# Saccharomyces cerevisiae MDM36 (Mitochondrial distribution and morphology protein 36)

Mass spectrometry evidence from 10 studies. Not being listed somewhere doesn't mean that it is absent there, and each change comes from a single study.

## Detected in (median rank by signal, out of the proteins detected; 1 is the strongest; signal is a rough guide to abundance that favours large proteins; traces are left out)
  cultured cells — rank 2200 of 3800 (6 studies, 1600 to 3000)

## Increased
  oleate vs glucose as carbon source, in whole cells of Saccharomyces cerevisiae strain BY4741: 2.4× (n=4)

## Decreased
  37 °C vs 23 °C in wild type, in mitochondria isolated from Saccharomyces cerevisiae YPH499 cells: 1.5× (n=4)

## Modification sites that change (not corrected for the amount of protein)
  S335 phosphorylation (Q06820): nitrogen starvation vs exponential growth, wild type, in Saccharomyces cerevisiae wild-type cells grown in synthetic dextrose complete medium: 1.7× higher (n=6)
  S402 phosphorylation (Q06820): rapamycin for 1 h vs untreated, in npr1 deletion cells, in Saccharomyces cerevisiae cells grown in synthetic dextrose complete medium: 3× lower (n=3)
  S403 phosphorylation (Q06820): nitrogen starvation vs exponential growth, wild type, in Saccharomyces cerevisiae wild-type cells grown in synthetic dextrose complete medium: 5.9× higher (n=6)
  S404 phosphorylation (Q06820): nitrogen starvation vs exponential growth, wild type, in Saccharomyces cerevisiae wild-type cells grown in synthetic dextrose complete medium: 2.6× lower (n=6)
  S409 phosphorylation (Q06820): rapamycin for 1 h vs untreated, in npr1 deletion cells, in Saccharomyces cerevisiae cells grown in synthetic dextrose complete medium: 6.2× higher (n=3)
  S409 phosphorylation (Q06820): nitrogen starvation vs exponential growth, wild type, in Saccharomyces cerevisiae wild-type cells grown in synthetic dextrose complete medium: 6.2× higher (n=6)